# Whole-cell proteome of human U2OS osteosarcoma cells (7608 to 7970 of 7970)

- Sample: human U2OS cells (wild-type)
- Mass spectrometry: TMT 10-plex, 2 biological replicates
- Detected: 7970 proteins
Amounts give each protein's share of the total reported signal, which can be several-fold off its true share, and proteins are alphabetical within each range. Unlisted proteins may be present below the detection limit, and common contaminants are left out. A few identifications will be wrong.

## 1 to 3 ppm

- ABCD4
- ABHD4
- ACOT4
- ACSM3
- ACTBL2
- ADAMTSL3
- ADCK2
- ADCY6
- AFAP1L1
- AHCYL2
- AKAP5
- AKIRIN1
- ALDH3B1/ALDH3B2
- ALPP/ALPG
- ANO8
- ANXA8L1/ANXA8
- APAF1
- APH1A
- ARAP2
- ARHGAP28
- ARHGEF28
- ARHGEF39
- ARL16
- ATF3
- ATXN7
- BCL11B
- BORCS6
- BORCS8
- C1orf21
- C3orf33
- C4orf54
- CACNB3
- CARD19
- CBARP
- CCDC18
- CCHCR1
- CCNL2
- CCNQ
- CDC6
- CDIPT
- CDK14/CDK15
- CEP112
- CEP70
- CGRRF1
- CHMP4C
- CITED2
- CLN3
- CMTM7
- COL5A3
- COQ10B
- CTDNEP1
- CTDSP2
- CTSF
- CUEDC2
- CYP4F22
- DENND5A
- DMTN
- DNAJC30
- DNAJC6
- DPP8
- DPY19L4
- DTNA
- DYNC2I2
- E2F3
- EEF2KMT/FAM86B1/FAM86B2
- ELOVL4
- EME1
- ENTPD6
- ETV3
- EVI5
- EXO1
- FBH1
- FBN1
- FBXL2
- FBXO5
- FDX2
- FNIP1
- FOLH1/FOLH1B
- FOXJ3
- GMCL1/GMCL2
- GPCPD1
- HBP1
- HDAC5
- HECA
- HENMT1
- HES1
- HLA-F
- HOXC13/HOXA13
- HPS1
- HPS3
- HSPBAP1
- IFT70B/IFT70A
- IGF2BP1
- IL1RAP
- INHBA
- ITGB4
- KATNIP
- KCNK1
- KDM8
- KIAA0586
- KLHDC10
- KLHL20
- LDAH
- LEPROT
- LIX1L
- LMBRD2
- LOXL1
- LRCH2
- LRIG1
- LRP4
- LSAMP
- LSM11
- LYRM1
- LYRM2
- MAFF
- MBD6
- MCRIP2
- MDK
- MGAT5B
- MRNIP
- NBDY
- NBEA
- NCAM2
- NEK1
- NELL2
- NET1
- NEU3
- NFKBIL1
- NIPA2/NIPAL1
- NPEPL1
- NRIP1
- NUDT6
- OGFRL1
- P2RX4
- PCGF2
- PER1
- PGPEP1
- PKIG
- PLEKHG4
- PLSCR4
- PLXNB1
- PMEPA1
- POLM
- PPDPF
- PPP1R13B
- PPP2R2D
- PRDM11
- PRDM15
- PRMT9
- PSRC1
- PTPRS
- PUS3
- PUSL1
- RAD51D
- RALGAPA1
- RBM23
- RBPMS
- RC3H2
- RFWD3
- RIC8B
- RNF4
- RTN4R
- S100PBP
- SDK2
- SDR39U1
- SEC61G
- SEMA3E
- SEMA6B
- SERINC1
- SERPINB7
- SGCE
- SH3PXD2A
- SH3RF1
- SLC25A36
- SLC2A4
- SLX4IP
- SMAD1
- SMO
- SNAPC3
- SNAPC4
- SNCG
- SNTA1
- SNX13
- SNX21
- SOCS6
- SPANXC/SPANXD
- SPICE1
- SPIN2B/SPIN2A
- SREK1IP1
- SSBP3
- SSX2IP
- STK17A
- SVBP
- TBC1D12
- TBC1D7
- TBC1D9
- TBRG1
- TCEAL5/TCEAL3/TCEAL6
- TGFBR2
- TIGD1
- TMEM106C
- TMEM63C
- TMEM9
- TMEM98
- TNFRSF1A
- TNIP2
- TPK1
- TRAFD1
- TRAPPC2B/TRAPPC2
- TRIM13
- TRMT12
- TRPM7
- TRPT1
- TSKU
- TSPAN10
- TUBD1
- TUBE1
- TYSND1
- UBE2F
- WNK2
- YBX2
- ZBED5
- ZBED6
- ZBTB43
- ZBTB44
- ZKSCAN4
- ZNF436
- ZNF503
- ZNF518A
- ZNF581
- ZNF654
- ZSCAN25

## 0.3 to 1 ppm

- AASDH
- ABCG1
- ACAD11
- ACOT11
- ADRA1B
- AFAP1
- AHI1
- ARHGAP18
- ARMCX5
- ATG2B
- BLTP1
- BLTP2
- C1QL1
- C2CD4C
- CACNB2/CACNB4/CACNB1
- CAMSAP3
- CCDC8
- CEP68
- CLIC2
- COQ4
- DPY19L3
- EDA2R
- EPPK1
- ERVMER34-1
- FAM174A
- FAM219B
- FANCL
- FUT4
- GNG2
- IGLON5
- JRKL
- KCTD2
- KDM4B
- KIF13A
- KLHL29
- KMT2E
- LRATD2
- LRFN1
- LRFN3
- LZTS3
- MADD
- MAFK
- MANEA
- MAP3K1
- MAP3K11
- MARK1
- MCM9
- MDM2
- MEGF8
- MEX3C
- MFSD12
- Mgu
- MON1A
- MYPOP
- NR1D1
- ODF2L
- OPHN1
- PARD3B
- PBX3
- PEX12
- PIAS3
- PITPNM3
- PLEKHG2
- PLEKHO1
- PLXDC2
- PTX3
- PWWP2B
- PXK
- R3HDM2
- RBMS3
- RELT
- REST
- RFXANK
- RNF185
- RNLS
- RUSC2
- SAMD8
- SESN1
- SGSH
- SNAPC2
- SREBF2
- STYX
- SYNE3
- SYNGR3
- TAFAZZIN
- TEPSIN
- TJP3
- TLCD3A
- TMEM51
- TMEM63A
- TMEM74
- TPRN
- TRIM35
- TRIM37
- TRMT11
- TSR3
- UPF3A
- ZC2HC1A
- ZNF142
- ZNF174
- ZNF646
- ZSCAN29

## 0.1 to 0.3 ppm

- ACVR1B
- DDR1
- EAF2
- F2R
- FAM117B
- FAM171A2
- FBXL17
- GET1
- IFNAR1
- KCTD17
- MFHAS1
- PTPRD
- SIDT2
- SOX17
- TENT4A
- TGFBR1
- TP53I11
- TVP23B/TVP23C
- TYRO3
- UBE2Q2
- XRCC2

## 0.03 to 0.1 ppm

- FAM210B
- FAM8A1
- FRS2
- PLXND1
- VWA5A
- ZCCHC14
- ZNF275

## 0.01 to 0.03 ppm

- COBL